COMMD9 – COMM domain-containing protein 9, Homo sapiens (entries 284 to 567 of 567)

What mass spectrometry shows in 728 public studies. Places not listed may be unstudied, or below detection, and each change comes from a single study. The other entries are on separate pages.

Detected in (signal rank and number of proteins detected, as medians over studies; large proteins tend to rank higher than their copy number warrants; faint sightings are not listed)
  umbilical vein endothelial cells  no. 2900 of 5900 (3 studies, 2900 to 3800)
  MV4-11 cells  no. 3100 of 6700 (5 studies, 2100 to 4500)
  breast  no. 3300 of 7300 (1 study)
  blood neutrophils  no. 2500 of 4300 (4 studies, 1900 to 3100)
  BxPC-3 cells  no. 2200 of 3400 (2 studies, 2100 to 2300)
  MDA-MB-231 cells  no. 3100 of 6400 (11 studies, middle half 2400 to 4200)
  endometrium  no. 2400 of 4000 (1 study)
  A431/CCKBR cells  no. 2300 of 3500 (1 study)
  HT-29 cells  no. 3400 of 8000 (4 studies, 2300 to 3700)
  myoblasts (Homo sapiens with Zika virus)  no. 2200 of 3300 (1 study)
  iPSC-derived cardiac cells  no. 3200 of 6800 (1 study)
  retinal pigment epithelium  no. 3300 of 7100 (1 study)
  fibroblasts  no. 3300 of 7000 (4 studies, 2400 to 4900)
  differentiated neural progenitor cells  no. 3000 of 5900 (1 study)
  cerebral cortex  no. 2900 of 5500 (2 studies, 2400 to 3400)
  exocrine pancreas parenchyma  no. 3000 of 5900 (1 study)
  mammary xenograft tumor (Homo sapiens with Mus musculus)  no. 3500 of 8100 (1 study)
  SNU-C5 cells (Homo sapiens with Escherichia coli)  no. 3700 of 9100 (1 study)
  Caco-2 cells  no. 3200 of 6800 (3 studies, 1800 to 4900)
  Expi293F cells  no. 2300 of 3400 (1 study)
  KYSE-270 cells  no. 3600 of 8300 (1 study)
  liver  no. 2700 of 4900 (13 studies, middle half 2400 to 3200)
  LX-2 cells  no. 3400 of 7300 (2 studies, 3300 to 3400)
  lung adenocarcinoma cells  no. 3300 of 7100 (2 studies, 3200 to 3400)
  MIA PaCa-2 cells  no. 3500 of 7800 (2 studies, 2900 to 4000)
  AML cells  no. 3100 of 6000 (3 studies, 2800 to 3700)
  coronary artery smooth muscle cells  no. 2400 of 3700 (2 studies, 2100 to 2700)
  A431 cells  no. 3100 of 6200 (4 studies, 1600 to 4900)
  BJ-5ta cells  no. 3200 of 6400 (1 study)
  AC16 cells  no. 3200 of 6500 (2 studies, 2600 to 3800)
  THP-1 macrophages  no. 3000 of 5500 (5 studies, 1600 to 3600)
  HAP1 cells  no. 3500 of 7600 (5 studies, 2400 to 5800)
  EBC-1 cells  no. 2800 of 5000 (2 studies, 1700 to 4000)
  ARPE-19 cells  no. 3300 of 6600 (2 studies, 2100 to 4400)
  interventricular septum  no. 3000 of 5400 (1 study)
  Panc-1 cells  no. 3300 of 6600 (5 studies, 2900 to 4000)
  MelJuSo cells  no. 3300 of 6700 (1 study)
  MD55A3 cells  no. 3600 of 7700 (1 study)
  THP-1 cells (Homo sapiens with Semliki Forest virus)  no. 2800 of 4900 (1 study)
  A549 cells (Homo sapiens with Influenza A virus)  no. 3400 of 7100 (4 studies, 1800 to 5700)
  subcutaneous adipose tissue  no. 2800 of 4800 (2 studies, 1800 to 3900)
  SNU-C5 cells  no. 3600 of 8000 (1 study)
  OVCAR-8 cells  no. 3300 of 6300 (2 studies, 2900 to 3600)
  UM-UC-3 cells  no. 2600 of 4100 (2 studies, 2000 to 3300)
  glioma stem cells  no. 3400 of 7000 (3 studies, 2300 to 5400)
  HaCaT cells (Homo sapiens with Human alphaherpesvirus 1)  no. 3100 of 5800 (1 study)
  AsPC-1 cells  no. 2600 of 4000 (1 study)
  HaCaT cells  no. 3800 of 8400 (3 studies, 3200 to 4300)
  iPSC-derived myoblasts  no. 3100 of 5700 (1 study)
  OPM-2 cells  no. 3700 of 8100 (1 study)
  MDA-MB-468 cells  no. 3100 of 5600 (5 studies, 2200 to 4000)
  K029A cells  no. 3400 of 6600 (1 study)
  iPSC-derived dopaminergic neurons  no. 3900 of 8800 (1 study)
  BeWo b30 cells  no. 2600 of 4000 (1 study)
  cancer cell lines  no. 3500 of 6900 (2 studies, 3000 to 4000)
  pericytes (Homo sapiens with Severe acute respiratory syndrome coronavirus 2)  no. 3400 of 6500 (1 study)
  aortic valve  no. 2600 of 3800 (1 study)
  myocardium  no. 3200 of 6000 (1 study)
  SK-N-BE(2) cells  no. 3400 of 6600 (2 studies)
  pericytes (Homo sapiens with Human immunodeficiency virus 1 with Severe acute respiratory syndrome coronavirus 2)  no. 3400 of 6500 (1 study)
  A2780 cells  no. 3600 of 7600 (2 studies, 3000 to 4300)
  hippocampus  no. 2700 of 4100 (1 study)
  aortic smooth muscle cells  no. 3100 of 5300 (1 study)
  sperm  no. 3000 of 5000 (3 studies, 1300 to 5900)
  ERα-CALUX cells  no. 2900 of 4700 (1 study)
  SH-SY5Y cells  no. 3600 of 7300 (8 studies, middle half 3200 to 3800)
  patient-derived tumoroids  no. 3400 of 6600 (1 study)
  SUM159PT cells  no. 3200 of 5600 (5 studies, 2100 to 4600)
  A375 cells  no. 3300 of 6200 (8 studies, middle half 2700 to 3900)
  induced neurons  no. 3700 of 7600 (3 studies, 3400 to 4300)
  pancreatic stroma  no. 3100 of 5300 (1 study)
  bronchoalveolar lavage fluid  no. 2900 of 4600 (1 study)
  K562 cells  no. 3300 of 5900 (15 studies, middle half 2800 to 3600)
  iPSC-derived neurons  no. 3200 of 5600 (2 studies, 3100 to 3300)
  U1 cells (Homo sapiens with Human immunodeficiency virus 1)  no. 3400 of 6400 (1 study)
  lung microvascular endothelial cells  no. 2900 of 4600 (1 study)
  brain microvascular endothelial cells  no. 3100 of 5300 (3 studies, 3000 to 3700)
  MFM223 and MDA-MB-231 cells  no. 3600 of 6900 (1 study)
  H1299 cells  no. 3700 of 7500 (2 studies, 3100 to 4400)
  cholangiocytes  no. 3700 of 7500 (1 study)
  WM239A cells  no. 3600 of 7200 (1 study)
  MRC-5 cells (Homo sapiens with Simian adenovirus Y25 with Severe acute respiratory syndrome coronavirus 2)  no. 3300 of 5900 (1 study)
  A375R cells  no. 3300 of 5600 (1 study)
  LM2 cells  no. 3700 of 7400 (1 study)
  U251 cells  no. 3500 of 6600 (2 studies, 2900 to 4200)
  HepG2 cells  no. 3600 of 7000 (12 studies, middle half 2700 to 4400)
  BT-20 cells  no. 3400 of 6000 (2 studies, 1400 to 5300)
  dermal microvascular endothelial cells  no. 3600 of 6700 (2 studies, 2700 to 4400)
  breast tumor  no. 3000 of 4800 (2 studies, 1800 to 4200)
  HEK293 cells  no. 3600 of 7000 (28 studies, middle half 2000 to 3900)
  OECM-1 cells  no. 3600 of 6700 (1 study)
  HEL92.1.7 cells  no. 3300 of 5800 (1 study)
  bone marrow plasma cells  no. 2900 of 4400 (2 studies, 1700 to 4100)
  BT-474 cells  no. 3900 of 8000 (2 studies, 3400 to 4500)
  trophoblast stem cells  no. 3200 of 5200 (2 studies, 2200 to 4100)
  esophagus  no. 3400 of 5900 (2 studies, 2800 to 3900)
  gastric cancer cell lines  no. 3800 of 7500 (1 study)
  H9 embryonic stem cells  no. 3000 of 4600 (1 study)
  prefrontal cortex  no. 4100 of 8500 (1 study)
  MCF10A cells  no. 4100 of 8400 (2 studies, 3700 to 4400)
  Hs 578T cells  no. 3300 of 5500 (1 study)
  gingival fibroblasts (Homo sapiens with Human alphaherpesvirus 1)  no. 3200 of 5200 (1 study)
  NT2-D1 cells  no. 3100 of 4800 (1 study)
  temporal cortex  no. 3300 of 5300 (1 study)
  embryonic stem cells  no. 4000 of 8100 (4 studies, 3400 to 4500)
  cerebral organoids  no. 3700 of 6800 (4 studies, 2900 to 4500)
  D283 Med cells  no. 4400 of 9600 (1 study)
  BT40 cells  no. 3100 of 4600 (1 study)
  AGS cells  no. 3300 of 5300 (3 studies, 2800 to 3600)
  naive T cells  no. 3300 of 5400 (1 study)
  LGG275 astrocytoma cells  no. 3300 of 5300 (1 study)
  frontal cortex  no. 3300 of 5100 (2 studies, 2300 to 4200)
  colon organoids  no. 4000 of 7500 (1 study)
  iPSC-derived astrocytes  no. 3600 of 6100 (2 studies, 2600 to 4600)
  double-positive cells  no. 3500 of 5800 (1 study)
  valve interstitial cells  no. 4000 of 7600 (1 study)
  adrenal gland  no. 3900 of 6900 (2 studies, 3500 to 4200)
  TEX cells  no. 3800 of 6800 (1 study)
  SK-MEL-2 cells  no. 3800 of 6600 (1 study)
  DKFZ-BT66 cells  no. 3500 of 5700 (1 study)
  iPSC-derived midbrain progenitor cells  no. 3800 of 6700 (1 study)
  NALM-6 cells  no. 4200 of 8100 (1 study)
  SU.86.86 cells  no. 4200 of 7900 (1 study)
  SW620 cells  no. 3900 of 6700 (4 studies, 1000 to 4600)
  neurons  no. 3600 of 5800 (1 study)
  synovial membrane  no. 4000 of 7000 (1 study)
  colon mucosa  no. 3400 of 4900 (1 study)
  VCaP cells  no. 4000 of 7100 (1 study)
  HCT116 cells  no. 3900 of 6700 (13 studies, middle half 2800 to 4500)
  iPSC-derived astrocytes (Homo sapiens with JC polyomavirus)  no. 4200 of 7600 (1 study)
  SK-N-BE(2) cells (Homo sapiens with Human alphaherpesvirus 3)  no. 3600 of 5600 (1 study)
  Huh7 cells  no. 4400 of 8200 (5 studies, 4300 to 5000)
  MEL202 R625G-DEG cells  no. 4300 of 7900 (1 study)
  LNCaP cells  no. 3900 of 6600 (3 studies, 2800 to 4500)
  neural progenitor cells  no. 4100 of 7300 (3 studies, 3100 to 4900)
  cultured cancer cells  no. 4400 of 8300 (1 study)
  MOLT-4 cells  no. 3800 of 6100 (1 study)
  A549 cells (Homo sapiens with Human adenovirus C serotype 5)  no. 3600 of 5600 (1 study)
  NCI-H660 cells  no. 4700 of 9500 (1 study)
  LPS141 cells  no. 4000 of 6600 (1 study)
  telencephalic organoids  no. 3800 of 5900 (1 study)
  LP-1 cells  no. 4400 of 8100 (1 study)
  22Rv1 cells  no. 3800 of 6000 (4 studies, 2500 to 4400)
  luminal progenitor cells  no. 3800 of 5800 (1 study)
  thoracic aorta  no. 4100 of 6800 (1 study)
  urothelial cells  no. 4300 of 7500 (1 study)
  NCI-H2030 cells  no. 4400 of 7900 (1 study)
  Caco-2 cells (Homo sapiens with Severe acute respiratory syndrome coronavirus 2)  no. 3900 of 6100 (2 studies, 2800 to 5000)
  293T cells  no. 4300 of 7600 (1 study)
  colorectal tumor  no. 3900 of 6100 (3 studies, 1900 to 4200)
  HEK293 Flp-In cells  no. 4600 of 8400 (1 study)
  1BR3-hTERT cells  no. 4300 of 7400 (1 study)
  GP2d cells  no. 4000 of 6200 (1 study)
  HPAC cells  no. 3900 of 6100 (1 study)
  MCF7 and T47D cells  no. 4300 of 7400 (1 study)
  293T cells (Homo sapiens with Severe acute respiratory syndrome coronavirus 2)  no. 4400 of 7600 (1 study)
  DKFZ-BT40 cells  no. 3800 of 5600 (1 study)
  pericytes  no. 4100 of 6500 (1 study)
  induced pluripotent stem cells  no. 4500 of 7800 (8 studies, middle half 3800 to 4800)
  urothelial cells (Homo sapiens with BK polyomavirus)  no. 4400 of 7500 (1 study)
  TIG-3 cells  no. 4200 of 6700 (1 study)
  LNCaP AI cells  no. 4200 of 6700 (1 study)
  iPS cells  no. 4400 of 7100 (2 studies, 3000 to 5800)
  T-REx-293 cells  no. 4900 of 8900 (1 study)
  intestinal organoid monolayers (Homo sapiens with microbial community)  no. 4100 of 6300 (1 study)
  iPSC-derived retinal pigment epithelium  no. 4600 of 7600 (1 study)
  EGI-1 cells  no. 4100 of 5800 (1 study)
  cardiac organoids  no. 4300 of 6600 (1 study)
  pancreas  no. 4200 of 6200 (3 studies, 1900 to 4300)
  Calu-3 cells (Homo sapiens with Severe acute respiratory syndrome coronavirus 2)  no. 4600 of 7400 (3 studies, 2400 to 4800)
  iPSC-derived neural cells  no. 4900 of 8300 (1 study)
  prostate cancer cells  no. 5300 of 9600 (1 study)
  embryoid bodies  no. 4600 of 7200 (1 study)
  skin tumor  no. 4400 of 6500 (1 study)
  Huh7 cells (Homo sapiens with Severe acute respiratory syndrome coronavirus 2)  no. 4800 of 7600 (1 study)
  pancreatic neuroendocrine neoplasm  no. 4600 of 7000 (1 study)
  GSC456 glioblastoma stem cells  no. 4600 of 7000 (1 study)
  fibroblasts (Homo sapiens with Human betaherpesvirus 5)  no. 4600 of 6900 (1 study)
  PSN1 cells  no. 5300 of 8900 (1 study)
  KBM-7 cells  no. 4900 of 7500 (1 study)
  head and neck squamous cell carcinoma tumor  no. 5400 of 9200 (1 study)
  KM12C cells  no. 4700 of 6800 (1 study)
  cultured breast cell line  no. 4800 of 6900 (1 study)
  NCI-H1568 cells  no. 4900 of 7200 (1 study)
  prostate cancer organoids  no. 4900 of 7100 (1 study)
  osteoblasts  no. 4900 of 7100 (1 study)
  HMy2.C1R cells  no. 5300 of 7700 (1 study)
  Merkel cell carcinoma xenograft tumor (Homo sapiens with Mus musculus)  no. 6400 of 11000 (1 study)
  Flp-In T-REx 293 cells  no. 5600 of 8300 (1 study)

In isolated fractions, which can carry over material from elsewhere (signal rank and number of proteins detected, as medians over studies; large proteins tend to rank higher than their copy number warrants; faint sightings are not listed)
  brain, extracellular matrix  no. 260 of 1200 (1 study)
  NB-EBC1 cells, plasma membrane  no. 860 of 5000 (1 study)
  IMR-90 cells, soluble fraction  no. 1200 of 7100 (1 study)
  naive pluripotent stem cells, chromatin  no. 1400 of 5600 (1 study)
  engineered vascular tissue, soluble extract  no. 1700 of 8100 (1 study)
  NGP cells, plasma membrane  no. 1600 of 5500 (1 study)

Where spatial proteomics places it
  cytosol  U2OS cells, SGBS adipocytes, iNeurons
  plasma membrane (UniProt gives nucleus and cytoplasmic vesicle)  A549 cells

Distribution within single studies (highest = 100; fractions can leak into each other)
  thyroid cancer cells 100, skin cancer cell lines 78, pleura cancer cell lines 77, kidney cancer cell lines 76, down to biliary tract cancer cell lines 35
  T47D cells 100, SUM149PT cells 67, MDA-MB-157 cells 64, HCC1419 cells 59, down to HCC38 cells 44
  Kupffer cells 100, hepatic stellate cells 73, liver sinusoidal endothelial cells 51, hepatocytes 16
  foreskin fibroblasts 100, embryoid bodies 46, induced pluripotent stem cells 38
  foreskin fibroblasts 100, embryoid bodies 66, embryonic stem cells 53
  foreskin fibroblasts 100, embryoid bodies 80, embryonic stem cells 54
  U-937 cells 100, MM1 cells 99, PL-21 cells 98, OCI-AML5 cells 94, down to HEL92.1.7 cells 33
  SH-4 cells 100, SK-MEL-1 cells 86, SK-MEL-3 cells 84, G-361 cells 80, down to RPMI-7951 cells 46
  COR-L24 cells 100, TT cells 69, KYSE-270 cells 38, SU.86.86 cells 23
  foreskin fibroblasts 100, 2102Ep cells 41, embryonic stem cells 32
  PH5CH hepatocytes 100, HLE cells 89, SNU-387 cells 72, Hep3B cells 60, down to PLC/PRF/5 cells 12
  BLM cells 100, NCI-H1975 cells 85, SK-MEL-147 cells 79, LPS141 cells 57, down to K562 cells 33
  PANC-1 cells 100, HPAC cells 67, MIA PaCa-2 cells 45, Panc 10.05 cells 41, down to SW1990 cells 18
  PH5CH cells 100, HLE cells 90, PH5CM-LTb1 cells 84, PH5CH-LTm cells 75, down to PLC/PRF/5 cells 12
  GIN28 cells membranes 100, GIN8 cells membranes 51
  fractions of neural stem cells: cytosol 100, whole 83, nucleus 37

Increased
  SARS-CoV-2 infection (24 h) vs mock, in human Calu-3 cells: 1.3-fold (n=3)
  embryoid body differentiation vs undifferentiated stem cells, in embryoid bodies differentiated from human HS980 embryonic stem cells vs human HS980 embryonic stem cells: 1.5-fold (n=3)
  AAV5 triple transfection (72 h) vs mock transfection, in human FreeStyle 293-F (HEK293) suspension cells: 1.5-fold (n=3)
  MG132 vs DMSO in cysteine-free medium, in human HEK293T cells: 1.9-fold (n=4)
  serum-free substitute vs fetal bovine serum at seeding, 1 week culture, in 3D spheroids of primary human hepatocytes: quantified only in Serum-free week 1 (n=4)
  day 2 vs day 0 of neuronal differentiation, in H9 human embryonic stem cells differentiating into induced neurons by NGN2 induction: 1.5-fold (n=2)
  day 4 vs day 0 of neuronal differentiation, in H9 human embryonic stem cells differentiating into induced neurons by NGN2 induction: 1.7-fold (n=2)
  day 6 vs day 0 of neuronal differentiation, in H9 human embryonic stem cells differentiating into induced neurons by NGN2 induction: 2-fold (n=2)
  day 8 vs day 0 of neuronal differentiation, in H9 human embryonic stem cells differentiating into induced neurons by NGN2 induction: 1.5-fold (n=2); this study has 2 more such comparisons
  day 7 of neuronal induction vs undifferentiated iPSCs, in human iPSC-derived cells carrying doxycycline-inducible NGN2, cultured feeder-free: 2.1-fold (n=3)
  day 14 of neuronal induction vs undifferentiated iPSCs, in human iPSC-derived cells carrying doxycycline-inducible NGN2, cultured feeder-free: 2.2-fold (n=3)
  day 17 of differentiation vs day 0, in human induced pluripotent stem cells differentiated into keratinocytes in culture: 1.6-fold (n=5)
  day 14 of neuronal differentiation vs undifferentiated iPSCs, in human KOLF2.1J iPSCs differentiated into neurons in culture: 2.2-fold (n=5)
  day 21 of neuronal differentiation vs undifferentiated iPSCs, in human KOLF2.1J iPSCs differentiated into neurons in culture: 2.1-fold (n=5)
  day 21 of differentiation vs day 0 iPSCs, in human Ff-I01 iPSCs differentiated into hepatocyte-like cells in 2D culture: 1.5-fold (n=3)
  TGF-β1 (10 days) vs untreated, in human MCF10A cells: 1.4-fold (n=2)
  cisplatin-resistant vs cisplatin-sensitive, in human MDA-MB-231 triple-negative breast cancer cells: 1.6-fold (n=3)
  formalin-fixed paraffin-embedded vs fresh frozen preservation, in WHO grade I meningioma tumour tissue from patients: 1.9-fold (n=8)
  10 µM TBBPS vs DMSO (8 days), in in vitro differentiated human SGBS adipocytes: 1.6-fold (n=4)
  leiomyosarcoma vs undifferentiated pleomorphic sarcoma, in formalin-fixed paraffin-embedded soft tissue sarcoma tumours from patients: 2.5-fold (n=10)
  8 days vs 0 min of differentiation, in human pluripotent stem cells differentiating into cerebral organoids: 1.5-fold (n=4)
  TNF plus Smac mimetic plus IDN-6556 (3 h) vs untreated, in culture supernatant of human U937 cells: 3.4-fold (n=4)

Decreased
  adipogenic differentiation (14 days) vs undifferentiated, in human bone marrow-derived mesenchymal stromal cells expanded in culture: quantified only in MSC (n=5)
  RS-35d (20 µM, 24 h) vs DMSO vehicle, in human BxPC-3 pancreatic ductal adenocarcinoma cells: 4.1-fold (n=3)
  STM METTL3 inhibitor vs DMSO, in cultured human cells: 1.4-fold (n=4)
  cysteine vs untreated, in human cultured cells: 1.6-fold (n=3)
  rosiglitazone vs solvent control, in adipocytes differentiated in culture from stromal vascular fraction cells of human subcutaneous adipose tissue: 1.5-fold (n=7)
  neoplastic parenchyma vs histologically healthy acinar parenchyma, in microdissected parenchymal regions of pancreas from pancreatic ductal adenocarcinoma patients: 1.6-fold (n=9)
  acetaminophen vs DMSO vehicle, in human HepG2 hepatoma cells: 1.7-fold (n=3)
  simvastatin (25 µM, 48 h) vs vehicle control, in human HepG2 cells: quantified only in control (n=3, technical repeats)
  HK83 Δtle5 Δglh vs wild-type HK83, both with A. actinomycetemcomitans JP2, in immortalized human gingival keratinocyte HGEK-16 cells: 2.5-fold (n=6)
  sodium butyrate (0.5 mM, 5 days) vs undifferentiated, in human HL-60 clone 15 cells: 1.6-fold (n=4)
  narciclasine (24 h) vs DMSO, in human HMC3 microglial cells: 2.1-fold (n=3)
  Torin2 (24 h) vs DMSO, in human HMC3 microglial cells: 1.7-fold (n=3)
  iPSC 201B7 vs parental dermal fibroblasts, in human induced pluripotent stem cells 201B7 vs human dermal fibroblasts HDF1388 in culture: 2.8-fold (n=3)
  day 60 vs day 5 of maturation, cTnC D65A mutant, in human iPSC-derived cardiomyocytes: 2.1-fold (n=3)
  chronic BRAF-inhibitor resistant vs parental, both DMSO-treated, in human K029A melanoma cells: 2.1-fold (n=3)
  JPH203 vs untreated, in human MIA PaCa-2 pancreatic cancer cells: 1.5-fold (n=3)
  M1 polarization (LPS + IFN-gamma) vs M2 polarization (IL-4 + IL-13), in in vitro polarized macrophages derived from blood monocytes of healthy donors: 1.7-fold (n=3)
  IGF1 supplementation vs none, day 10 of differentiation, in primary human myotubes differentiated in culture from skeletal muscle myoblasts in serum-free medium: 1.8-fold (n=4)
  IFN-γ (48 h) vs no IFN-γ, both with PTP4A1 siRNA, in human NCI-H1944 lung adenocarcinoma cells: 1.3-fold (n=3)
  500 nM decitabine vs untreated, in human SKOV3-IP1 ovarian cancer cells: 1.8-fold (n=3)
  FB23-2 (8 µM, 24 h) vs DMSO, in patient-derived SU-DIPGXIII diffuse midline glioma cells: 1.8-fold (n=3)
  oxaliplatin vs untreated, both with OGT knockdown, in human SW620 colorectal cancer cells: 2.2-fold (n=3)
  SW620 vs SW480 cells, in human SW620 colorectal adenocarcinoma cells vs human SW480 colorectal adenocarcinoma cells: 1.5-fold (n=3)
  Pladienolide B (1.5 nM, 48 h) vs untreated, in human SW620 colorectal adenocarcinoma cells: 1.3-fold (n=3)
  Semliki Forest virus infection vs mock, in human THP-1 cells: 1.9-fold (n=4)
  temozolomide for 6 days vs untreated, in human U251 glioblastoma cells under continuous temozolomide treatment: 1.6-fold (n=5)
  reconditioning with whole blood vs decellularized, in tissue-engineered human veins: 1.6-fold (n=15)

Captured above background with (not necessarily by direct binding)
  APEX2-ULK1 vs APEX2 alone, both with FIP200 siRNA, in APEX2 proximity-labelling streptavidin pull-downs from human HEK293 Flp-In T-REx cells: 3.5-fold (n=3)
  anti-CCT3 IP vs mock IgG IP, nuclear fraction, in pull-downs from the nuclear fraction of DSP-crosslinked human HEK293-F cells: quantified only in nucleus CCT3 (n=4)
  wild-type SNX17 C-terminal peptide pull-down vs L470G mutant peptide pull-down, in anti-streptavidin peptide pull-downs from human HEK293T cell lysate: 5.1-fold (n=3)
  TOMM22-FLAG pull-down vs empty vector pull-down, in anti-FLAG pull-downs from mitochondria of human HEK293T cells: 2.3-fold (n=4)
  Flag-UBL3 pull-down vs Flag empty vector, in anti-FLAG pull-downs from human MDA-MB-231 cells: quantified only in Flag-UBL3 (n=3)
  Flag-UBL3 pull-down vs Flag-UBL3 C113/114A mutant pull-down, in anti-FLAG pull-downs from human MDA-MB-231 cells: quantified only in Flag-UBL3 (n=3)

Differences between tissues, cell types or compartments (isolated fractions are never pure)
  embryonal carcinoma cells vs foreskin fibroblasts, in Homo sapiens: 2.3-fold lower (n=3)
  nucleus vs cytosol, resting cells, in Homo sapiens CD4+ T cells: 8.6-fold lower (n=3)
  membrane/organelle fraction vs cytosol, resting cells, in Homo sapiens CD4+ T cells: 3.5-fold lower (n=3)
  embryonic stem cells vs foreskin fibroblasts, in Homo sapiens: 3.1-fold lower (n=3)
  fibroblasts vs iPSCs, in Homo sapiens: 2.6-fold higher (n=3)
  foreskin fibroblasts vs H9 embryonic stem cells, in Homo sapiens: 1.9-fold higher (n=3)
  foreskin fibroblasts vs HS980 embryonic stem cells, in Homo sapiens: 1.8-fold higher (n=3)
  hepatic stellate cells vs hepatocytes, in Homo sapiens: 4.6-fold higher (n=3)
  HepG2 cells vs PH5CH hepatocytes, in Homo sapiens: 3.6-fold lower (n=3)
  HT-29 cells vs iPSCs, in Homo sapiens: 2.3-fold higher (n=3)
  hiPS cells vs HEK293 cells, both carrying inducible KRAB-dCas9, in Homo sapiens: 2.2-fold lower (n=3)
  liver sinusoidal endothelial cells vs hepatocytes, in Homo sapiens: 3.2-fold higher (n=3)
  nucleus vs whole cell input, in human neural stem cells: 2.1-fold lower (n=4)
  nucleus vs cytosol, in human neural stem cells: 2.7-fold lower (n=4)
  RKO cells vs iPSCs, in Homo sapiens: 2.1-fold higher (n=3)

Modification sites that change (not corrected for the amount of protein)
  S138 phosphorylation (Q9P000): DYRK1B-SFB overexpression (doxycycline, 36 h) vs DYRK1B control line, in human RPE1 epithelial cells: 1.6-fold higher (n=2)